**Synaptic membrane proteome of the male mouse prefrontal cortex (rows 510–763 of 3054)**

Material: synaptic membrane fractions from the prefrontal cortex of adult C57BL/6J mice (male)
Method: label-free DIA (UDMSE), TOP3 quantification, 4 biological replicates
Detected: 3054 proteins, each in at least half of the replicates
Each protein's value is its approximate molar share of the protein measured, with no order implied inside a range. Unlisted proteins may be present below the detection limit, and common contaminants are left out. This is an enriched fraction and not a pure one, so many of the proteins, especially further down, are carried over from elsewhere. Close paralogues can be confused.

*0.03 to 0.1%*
Aak1 (AP2-associated protein kinase 1) | annotated in: cell membrane and membrane
Abcf3 (ATP-binding cassette sub-family F member 3)
Abhd12 (Lysophosphatidylserine lipase ABHD12) | annotated in: endoplasmic reticulum and mitochondrion
Ablim1 (Actin-binding LIM protein 1) | annotated in: cytoplasm and cytoskeleton
Ablim2 (Actin-binding LIM protein 2) | annotated in: cytoplasm
Acadvl (Very long-chain specific acyl-CoA dehydrogenase, mitochondrial) | annotated in: mitochondrion
Acot9 (Acyl-coenzyme A thioesterase 9, mitochondrial) | annotated in: mitochondrion
Actg1 (Actin, cytoplasmic 2) | annotated in: cytoplasm and cytoskeleton
Actn4 (Alpha-actinin-4) | annotated in: nucleus and cytoplasm
Adam23 (Disintegrin and metalloproteinase domain-containing protein 23) | annotated in: cell membrane and secreted
Add3 (Gamma-adducin) | annotated in: cytoplasm and cytoskeleton
Adgrb3 (Adhesion G protein-coupled receptor B3) | annotated in: cell membrane
Adgrl1 (Adhesion G protein-coupled receptor L1) | annotated in: cell membrane and cell projection
Afdn (Afadin) | annotated in: cell junction and adherens junction
Agap2 (Arf-GAP with GTPase, ANK repeat and PH domain-containing protein 2) | annotated in: cytoplasm and nucleus
Ajm1 (Apical junction component 1 homolog) | annotated in: apical cell membrane and cell projection
Aldh3a2 (Aldehyde dehydrogenase family 3 member A2) | annotated in: membrane and microsome membrane
Alg2 (Alpha-1,3/1,6-mannosyltransferase ALG2) | annotated in: endoplasmic reticulum
Amph (Amphiphysin) | annotated in: cytoplasmic vesicle and secretory vesicle
Anxa5 (Annexin A5)
Ap2s1 (AP-2 complex subunit sigma) | annotated in: cell membrane and membrane
Apob (Apolipoprotein B-100) | annotated in: cytoplasm and secreted
Aqp4 (Aquaporin-4) | annotated in: cell membrane and basolateral cell membrane
Arhgdia (Rho GDP-dissociation inhibitor 1) | annotated in: cytoplasm
Arpc1a (Actin-related protein 2/3 complex subunit 1A) | annotated in: cytoplasm and cytoskeleton
Arpc2 (Actin-related protein 2/3 complex subunit 2) | annotated in: cytoplasm and cytoskeleton
Arpc4 (Actin-related protein 2/3 complex subunit 4) | annotated in: cytoplasm and cytoskeleton
Arvcf (Splicing regulator ARVCF) | annotated in: cell junction and adherens junction
Astn1 (Astrotactin-1) | annotated in: cell membrane and perikaryon
Atad3a (ATPase family AAA domain-containing protein 3A) | annotated in: mitochondrion
Atp6v1e2 (V-type proton ATPase subunit E 2)
Bcl2l13 (Bcl-2-like protein 13) | annotated in: mitochondrion
Begain (Brain-enriched guanylate kinase-associated protein) | annotated in: cytoplasm and membrane
Bin1 (Myc box-dependent-interacting protein 1) | annotated in: nucleus and cytoplasm
Bpnt1 (3'(2'),5'-bisphosphate nucleotidase 1)
Brca1 (Breast cancer type 1 susceptibility protein homolog) | annotated in: nucleus and chromosome
C2cd2l (Phospholipid transfer protein C2CD2L) | annotated in: endoplasmic reticulum and cell membrane
Cacna1e (Voltage-dependent R-type calcium channel subunit alpha-1E) | annotated in: membrane
Cacnb4 (Voltage-dependent L-type calcium channel subunit beta-4)
Cadm4 (Cell adhesion molecule 4) | annotated in: membrane
Cap1 (Adenylyl cyclase-associated protein 1) | annotated in: cell membrane
Capzb (F-actin-capping protein subunit beta) | annotated in: cytoplasm and cytoskeleton
Cask (Peripheral plasma membrane protein CASK) | annotated in: nucleus and cytoplasm
Cct2 (T-complex protein 1 subunit beta) | annotated in: cytoplasm
Cct3 (T-complex protein 1 subunit gamma) | annotated in: cytoplasm
Cct7 (T-complex protein 1 subunit eta) | annotated in: cytoplasm
Cd81 (CD81 antigen) | annotated in: cell membrane and basolateral cell membrane
Celsr2 (Cadherin EGF LAG seven-pass G-type receptor 2) | annotated in: cell membrane
Cenpe (Centromere-associated protein E) | annotated in: cytoplasm and cytoskeleton
Cep162 (Centrosomal protein of 162 kDa) | annotated in: cytoplasm and cytoskeleton
Cep250 (Centrosome-associated protein CEP250) | annotated in: cytoplasm and perinuclear region
Cit (Citron Rho-interacting kinase) | annotated in: cytoplasm
Ckap4 (Cytoskeleton-associated protein 4) | annotated in: endoplasmic reticulum and cell membrane
Cntnap1 (Contactin-associated protein 1) | annotated in: membrane and cell junction
Cntrl (Centriolin) | annotated in: cytoplasm and cytoskeleton
Coro1a (Coronin-1A) | annotated in: cytoplasm and cytoskeleton
Cox7c (Cytochrome c oxidase subunit 7C, mitochondrial) | annotated in: mitochondrion
Cpox (Oxygen-dependent coproporphyrinogen-III oxidase, mitochondrial) | annotated in: mitochondrion
Crip2 (Cysteine-rich protein 2)
Csrp1 (Cysteine and glycine-rich protein 1) | annotated in: nucleus
Ctbp1 (C-terminal-binding protein 1) | annotated in: cytoplasm and nucleus
Ctnna1 (Catenin alpha-1) | annotated in: cytoplasm and cytoskeleton
Ctsd (Cathepsin D) | annotated in: lysosome and melanosome
Cux2 (Homeobox protein cut-like 2) | annotated in: nucleus
Cyb5a (Cytochrome b5) | annotated in: endoplasmic reticulum and microsome membrane
Cyfip2 (Cytoplasmic FMR1-interacting protein 2) | annotated in: cytoplasm and nucleus
Dab2ip (Disabled homolog 2-interacting protein) | annotated in: cytoplasm and cell membrane
Dbn1 (Drebrin) | annotated in: cytoplasm and cell projection
Dctn1 (Dynactin subunit 1) | annotated in: cytoplasm and cytoskeleton
Dctn2 (Dynactin subunit 2) | annotated in: cytoplasm and cytoskeleton
Dhrs1 (Dehydrogenase/reductase SDR family member 1) | annotated in: endoplasmic reticulum
Dlg1 (Disks large homolog 1) | annotated in: cell membrane and basolateral cell membrane
Dlg3 (Disks large homolog 3)
Dlgap4 (Disks large-associated protein 4) | annotated in: membrane
Dmxl2 (DmX-like protein 2) | annotated in: cytoplasmic vesicle and secretory vesicle
Dnah12 (Dynein axonemal heavy chain 12) | annotated in: cytoplasm and cytoskeleton
Dnaja1 (DnaJ homolog subfamily A member 1) | annotated in: membrane and cytoplasm
Dnaja2 (DnaJ homolog subfamily A member 2) | annotated in: membrane
Dpysl4 (Dihydropyrimidinase-related protein 4) | annotated in: cytoplasm
Dync1i1 (Cytoplasmic dynein 1 intermediate chain 1) | annotated in: cytoplasm and chromosome
Dysf (Dysferlin) | annotated in: cell membrane and sarcolemma
Eci1 (Enoyl-CoA delta isomerase 1, mitochondrial) | annotated in: mitochondrion
Esyt2 (Extended synaptotagmin-2) | annotated in: cell membrane and endoplasmic reticulum
Etfb (Electron transfer flavoprotein subunit beta) | annotated in: mitochondrion
Exog (Nuclease EXOG, mitochondrial) | annotated in: mitochondrion
Faf2 (FAS-associated factor 2) | annotated in: cytoplasm and lipid droplet
Fam171a2 (Protein FAM171A2) | annotated in: membrane
Farp1 (FERM, ARHGEF and pleckstrin domain-containing protein 1) | annotated in: cell membrane and synapse
Gabbr2 (Gamma-aminobutyric acid type B receptor subunit 2) | annotated in: cell membrane and postsynaptic cell membrane
Gad1 (Glutamate decarboxylase 1)
Gda (Guanine deaminase)
Gfap (Glial fibrillary acidic protein) | annotated in: cytoplasm
Git1 (ARF GTPase-activating protein GIT1) | annotated in: cytoplasm and presynapse
Gja1 (Gap junction alpha-1 protein) | annotated in: cell membrane and cell junction
Gna11 (Guanine nucleotide-binding protein subunit alpha-11) | annotated in: cell membrane and cytoplasm
Gnas (Guanine nucleotide-binding protein G(s) subunit alpha isoforms XLas) | annotated in: cell membrane and apical cell membrane
Gnb5 (Guanine nucleotide-binding protein subunit beta-5) | annotated in: membrane
Gng3 (Guanine nucleotide-binding protein G(I)/G(S)/G(O) subunit gamma-3) | annotated in: cell membrane
Got1 (Aspartate aminotransferase, cytoplasmic) | annotated in: cytoplasm
Gpi (Glucose-6-phosphate isomerase) | annotated in: cytoplasm and secreted
Gpr37l1 (G-protein coupled receptor 37-like 1) | annotated in: cell membrane and cell projection
Gprin1 (G protein-regulated inducer of neurite outgrowth 1) | annotated in: cell membrane and cell projection
Grin2a (Glutamate receptor ionotropic, NMDA 2A) | annotated in: cell projection and dendritic spine
Gsk3b (Glycogen synthase kinase-3 beta) | annotated in: cytoplasm and nucleus
H2ax (Histone H2AX) | annotated in: nucleus and chromosome
Hadhb (Trifunctional enzyme subunit beta, mitochondrial) | annotated in: mitochondrion and endoplasmic reticulum
Hars1 (Histidine--tRNA ligase, cytoplasmic) | annotated in: cytoplasm
Hibadh (3-hydroxyisobutyrate dehydrogenase, mitochondrial) | annotated in: mitochondrion
Hk3 (Hexokinase-3)
Hmox2 (Heme oxygenase 2) | annotated in: microsome membrane and endoplasmic reticulum
Hnrnpa2b1 (Heterogeneous nuclear ribonucleoproteins A2/B1) | annotated in: nucleus and nucleoplasm
Hnrnpd (Heterogeneous nuclear ribonucleoprotein D0) | annotated in: nucleus and cytoplasm
Hnrnpu (Heterogeneous nuclear ribonucleoprotein U) | annotated in: nucleus and chromosome
Hras (GTPase HRas) | annotated in: cell membrane and Golgi
Hspa4 (Heat shock 70 kDa protein 4) | annotated in: cytoplasm
Hspe1 (10 kDa heat shock protein, mitochondrial) | annotated in: mitochondrion
Hsph1 (Heat shock protein 105 kDa) | annotated in: cytoplasm and nucleus
Hydin (Hydrocephalus-inducing protein) | annotated in: cell projection and cilium
Hyou1 (Hypoxia up-regulated protein 1) | annotated in: endoplasmic reticulum
Idh2 (Isocitrate dehydrogenase [NADP], mitochondrial) | annotated in: mitochondrion
Iqsec3 (IQ motif and SEC7 domain-containing protein 3) | annotated in: cytoplasm and postsynaptic density
Jup (Junction plakoglobin) | annotated in: cell junction and adherens junction
Kalrn (Kalirin) | annotated in: cytoplasm and cytoskeleton
Kcna2 (Potassium voltage-gated channel subfamily A member 2) | annotated in: cell membrane and membrane
Kiaa1671 (Uncharacterized protein KIAA1671)
Kif2a (Kinesin-like protein KIF2A) | annotated in: cytoplasm and cytoskeleton
Ktn1 (Kinectin) | annotated in: endoplasmic reticulum
Ldha (L-lactate dehydrogenase A chain) | annotated in: cytoplasm
Lingo1 (Leucine-rich repeat and immunoglobulin-like domain-containing nogo receptor-interacting protein 1) | annotated in: cell membrane
Lmnb1 (Lamin-B1) | annotated in: nucleus
Lrp1 (Prolow-density lipoprotein receptor-related protein 1) | annotated in: cell membrane and membrane
Lrpap1 (Alpha-2-macroglobulin receptor-associated protein) | annotated in: rough endoplasmic reticulum lumen and endoplasmic reticulum
Mag (Myelin-associated glycoprotein) | annotated in: cell membrane and membrane raft
Map4 (Microtubule-associated protein 4) | annotated in: cytoplasm and cytoskeleton
Mapre2 (Microtubule-associated protein RP/EB family member 2) | annotated in: cytoplasm and cytoskeleton
Marcks (Myristoylated alanine-rich C-kinase substrate) | annotated in: cell membrane and cytoplasm
Mast4 (Microtubule-associated serine/threonine-protein kinase 4) | annotated in: cytoplasm
Mccc1 (Methylcrotonoyl-CoA carboxylase subunit alpha, mitochondrial) | annotated in: mitochondrion
Mecr (Enoyl-[acyl-carrier-protein] reductase, mitochondrial) | annotated in: mitochondrion
Mgll (Monoglyceride lipase) | annotated in: cytoplasm and cytosol
Mia2 (Melanoma inhibitory activity protein 2) | annotated in: endoplasmic reticulum
Micu1 (Calcium uptake protein 1, mitochondrial) | annotated in: mitochondrion
Mlc1 (Membrane protein MLC1) | annotated in: membrane and cell membrane
Mog (Myelin-oligodendrocyte glycoprotein) | annotated in: membrane
mt-Nd2 (NADH-ubiquinone oxidoreductase chain 2) | annotated in: mitochondrion
Mtcl2 (Microtubule cross-linking factor 2) | annotated in: secreted and cytoplasm
Mtfr1l (Mitochondrial fission regulator 1-like) | annotated in: mitochondrion
Mthfd1l (Monofunctional C1-tetrahydrofolate synthase, mitochondrial) | annotated in: mitochondrion
Myh9 (Myosin-9) | annotated in: cytoplasm and cytoskeleton
Myl6 (Myosin light polypeptide 6)
Napa (Alpha-soluble NSF attachment protein) | annotated in: cell membrane
Napg (Gamma-soluble NSF attachment protein) | annotated in: membrane and Golgi
Ncam2 (Neural cell adhesion molecule 2) | annotated in: cell membrane
Ncdn (Neurochondrin) | annotated in: cytoplasm and cytosol
Nceh1 (Neutral cholesterol ester hydrolase 1) | annotated in: cell membrane and microsome
Ncor2 (Nuclear receptor corepressor 2) | annotated in: nucleus
Ndrg3 (Protein NDRG3)
Ndufa11 (NADH dehydrogenase [ubiquinone] 1 alpha subcomplex subunit 11) | annotated in: mitochondrion
Ndufb2 (NADH dehydrogenase [ubiquinone] 1 beta subcomplex subunit 2, mitochondrial) | annotated in: mitochondrion
Ndufb3 (NADH dehydrogenase [ubiquinone] 1 beta subcomplex subunit 3) | annotated in: mitochondrion
Ndufb9 (NADH dehydrogenase [ubiquinone] 1 beta subcomplex subunit 9) | annotated in: mitochondrion
Nefh (Neurofilament heavy polypeptide) | annotated in: cytoplasm and cytoskeleton
Nin (Ninein) | annotated in: cytoplasm and cytoskeleton
Nlgn3 (Neuroligin-3) | annotated in: cell membrane and synapse
Nrcam (Neuronal cell adhesion molecule) | annotated in: cell membrane and cell projection
Nrn1 (Neuritin) | annotated in: cell membrane and synapse
Nrxn1 (Neurexin-1) | annotated in: presynaptic cell membrane
Nrxn3 (Neurexin-3) | annotated in: presynaptic cell membrane
Ntrk2 (BDNF/NT-3 growth factors receptor) | annotated in: cell membrane and endosome membrane
Ociad1 (OCIA domain-containing protein 1) | annotated in: endosome
Ociad2 (OCIA domain-containing protein 2) | annotated in: endosome and mitochondrion
P4hb (Protein disulfide-isomerase) | annotated in: endoplasmic reticulum and melanosome
Pccb (Propionyl-CoA carboxylase beta chain, mitochondrial) | annotated in: mitochondrion
Pdia6 (Protein disulfide-isomerase A6) | annotated in: endoplasmic reticulum and cell membrane
Pdp1 ([Pyruvate dehydrogenase [acetyl-transferring]]-phosphatase 1, mitochondrial) | annotated in: mitochondrion
Pgam5 (Serine/threonine-protein phosphatase PGAM5, mitochondrial) | annotated in: mitochondrion
Phactr1 (Phosphatase and actin regulator 1) | annotated in: cytoplasm and synapse
Phf24 (PHD finger protein 24)
Picalm (Phosphatidylinositol-binding clathrin assembly protein) | annotated in: cell membrane and membrane
Piezo1 (Piezo-type mechanosensitive ion channel component 1) | annotated in: endoplasmic reticulum and cell membrane
Pkp4 (Plakophilin-4) | annotated in: cell junction and desmosome
Plcb1 (1-phosphatidylinositol 4,5-bisphosphate phosphodiesterase beta-1) | annotated in: nucleus and cytoplasm
Plppr2 (Phospholipid phosphatase-related protein type 2) | annotated in: membrane
Plppr4 (Phospholipid phosphatase-related protein type 4) | annotated in: postsynaptic density membrane
Ppfia2 (Liprin-alpha-2) | annotated in: cytoplasm and cell surface
Ppfia3 (Liprin-alpha-3) | annotated in: cytoplasm and cytoplasmic vesicle
Ppme1 (Protein phosphatase methylesterase 1)
Ppp1cb (Serine/threonine-protein phosphatase PP1-beta catalytic subunit) | annotated in: cytoplasm and nucleus
Ppp1r9b (Neurabin-2) | annotated in: cytoplasm and cytoskeleton
Ppp2ca (Serine/threonine-protein phosphatase 2A catalytic subunit alpha isoform) | annotated in: cytoplasm and nucleus
Prickle2 (Prickle-like protein 2) | annotated in: nucleus
Prkar2a (cAMP-dependent protein kinase type II-alpha regulatory subunit) | annotated in: cytoplasm and cell membrane
Prkar2b (cAMP-dependent protein kinase type II-beta regulatory subunit) | annotated in: cytoplasm and cell membrane
Ptprs (Receptor-type tyrosine-protein phosphatase S) | annotated in: cell membrane and cell projection
Pura (Transcriptional activator protein Pur-alpha) | annotated in: nucleus
Qdpr (Dihydropteridine reductase)
Qrsl1 (Glutamyl-tRNA(Gln) amidotransferase subunit A, mitochondrial) | annotated in: mitochondrion
Rab21 (Ras-related protein Rab-21) | annotated in: endoplasmic reticulum and Golgi
Rab35 (Ras-related protein Rab-35) | annotated in: cell membrane and membrane
Rab5b (Ras-related protein Rab-5B) | annotated in: cell membrane and early endosome membrane
Rab6b (Ras-related protein Rab-6B) | annotated in: Golgi and endoplasmic reticulum
Rap1b (Ras-related protein Rap-1b) | annotated in: cell membrane and cytoplasm
Rap2a (Ras-related protein Rap-2a) | annotated in: midbody and cell projection
Rapgef4 (Rap guanine nucleotide exchange factor 4) | annotated in: cytoplasm and membrane
Rimbp2 (RIMS-binding protein 2) | annotated in: cell membrane and synapse
Rpl10 (Large ribosomal subunit protein uL16) | annotated in: cytoplasm
Rpl12 (Large ribosomal subunit protein uL11) | annotated in: cytoplasm
Rpl19 (Large ribosomal subunit protein eL19) | annotated in: cytoplasm
Rpl23 (Large ribosomal subunit protein uL14) | annotated in: cytoplasm
Rpl27a (Large ribosomal subunit protein uL15) | annotated in: cytoplasm
Rpl3 (Large ribosomal subunit protein uL3) | annotated in: nucleus and nucleolus
Rpl32 (Large ribosomal subunit protein eL32) | annotated in: cytoplasm
Rpl36 (Large ribosomal subunit protein eL36) | annotated in: cytoplasm and cytosol
Rpl5 (Large ribosomal subunit protein uL18) | annotated in: cytoplasm and nucleus
Rpl7 (Large ribosomal subunit protein uL30) | annotated in: cytoplasm
Rpl7a (Large ribosomal subunit protein eL8) | annotated in: cytoplasm
Rpl8 (Large ribosomal subunit protein uL2) | annotated in: cytoplasm
Rpn1 (Dolichyl-diphosphooligosaccharide--protein glycosyltransferase subunit 1) | annotated in: endoplasmic reticulum
Rpn2 (Dolichyl-diphosphooligosaccharide--protein glycosyltransferase subunit 2) | annotated in: endoplasmic reticulum
Rps3a (Small ribosomal subunit protein eS1) | annotated in: cytoplasm and nucleus
Rps8 (Small ribosomal subunit protein eS8) | annotated in: cytoplasm and membrane
Ryr3 (Ryanodine receptor 3) | annotated in: sarcoplasmic reticulum membrane
Scn2b (Sodium channel regulatory subunit beta-2) | annotated in: cell membrane and cell projection
Sec22b (Vesicle-trafficking protein SEC22b) | annotated in: endoplasmic reticulum and Golgi
Sfxn5 (Sideroflexin-5) | annotated in: mitochondrion
Sipa1l1 (Signal-induced proliferation-associated 1-like protein 1) | annotated in: cytoplasm and cytoskeleton
Sirt2 (NAD-dependent protein deacetylase sirtuin-2) | annotated in: nucleus and cytoplasm
Slc25a1 (Tricarboxylate transport protein, mitochondrial) | annotated in: mitochondrion
Slc25a23 (Mitochondrial adenyl nucleotide antiporter SLC25A23) | annotated in: mitochondrion
Slc32a1 (Vesicular inhibitory amino acid transporter) | annotated in: cytoplasmic vesicle membrane and presynapse
Slc6a1 (Sodium- and chloride-dependent GABA transporter 1) | annotated in: cell membrane and presynapse
Slc6a17 (Sodium-dependent neutral amino acid transporter SLC6A17) | annotated in: cytoplasmic vesicle and secretory vesicle
Slc8a1 (Sodium/calcium exchanger 1) | annotated in: cell membrane
Smg1 (Serine/threonine-protein kinase SMG1) | annotated in: nucleus and cytoplasm
Sod2 (Superoxide dismutase [Mn], mitochondrial) | annotated in: mitochondrion
Sptb (Spectrin beta chain, erythrocytic) | annotated in: cytoplasm and cytoskeleton
Ssr4 (Translocon-associated protein subunit delta) | annotated in: endoplasmic reticulum
Stx12 (Syntaxin-12) | annotated in: endosome membrane and Golgi
Synj2bp (Synaptojanin-2-binding protein) | annotated in: mitochondrion and cytoplasm
Sytl2 (Synaptotagmin-like protein 2) | annotated in: melanosome membrane and cell membrane
Tbcd (Tubulin-specific chaperone D) | annotated in: cell junction and tight junction
Timm29 (Mitochondrial import inner membrane translocase subunit Tim29) | annotated in: mitochondrion
Timm44 (Mitochondrial import inner membrane translocase subunit TIM44) | annotated in: mitochondrion
Timm50 (Mitochondrial import inner membrane translocase subunit TIM50) | annotated in: mitochondrion
Tmx3 (Protein disulfide-isomerase TMX3) | annotated in: endoplasmic reticulum
Trappc14 (Trafficking protein particle complex subunit 14) | annotated in: cytoplasm and cytoskeleton
Ttyh1 (Protein tweety homolog 1) | annotated in: cell membrane
Ttyh3 (Protein tweety homolog 3) | annotated in: cell membrane
Txn (Thioredoxin) | annotated in: nucleus and cytoplasm
Uso1 (General vesicular transport factor p115) | annotated in: cytoplasm and cytosol
Vwa8 (von Willebrand factor A domain-containing protein 8) | annotated in: mitochondrion
Wasf1 (Actin-binding protein WASF1) | annotated in: cytoplasm and cytoskeleton
Wdr1 (WD repeat-containing protein 1) | annotated in: cytoplasm and cytoskeleton
Zc3h13 (Zinc finger CCCH domain-containing protein 13) | annotated in: nucleus and nucleoplasm